**At3g13800 At3g13800 in Arabidopsis thaliana**

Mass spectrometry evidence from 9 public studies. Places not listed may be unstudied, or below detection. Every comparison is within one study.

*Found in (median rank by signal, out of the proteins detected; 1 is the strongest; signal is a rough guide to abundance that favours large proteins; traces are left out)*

- root [rank 2200 of 7100 (2 studies, 500 to 3900)]
- seedling [rank 3700 of 6300 (3 studies, 2900 to 4200)]
- seed [rank 4300 of 7800 (1 study)]
- whole plant [rank 4400 of 7700 (2 studies, 2200 to 6700)]

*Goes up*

- var1-1 mutant vs wild type, under cold stress at 12 °C — whole Arabidopsis thaliana plants — 2× (n=3)